# PF3D7_0205400 PCI domain-containing protein, putative, Plasmodium falciparum

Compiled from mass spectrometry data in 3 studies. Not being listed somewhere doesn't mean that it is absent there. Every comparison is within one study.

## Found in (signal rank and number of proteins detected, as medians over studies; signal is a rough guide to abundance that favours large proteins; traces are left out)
asexual blood stage (Plasmodium falciparum with Homo sapiens); no. 1700 of 5900 (1 study)
gametocytes; no. 1800 of 4300 (1 study)
cultured cells; no. 1800 of 3800 (2 studies, 1800 to 1900)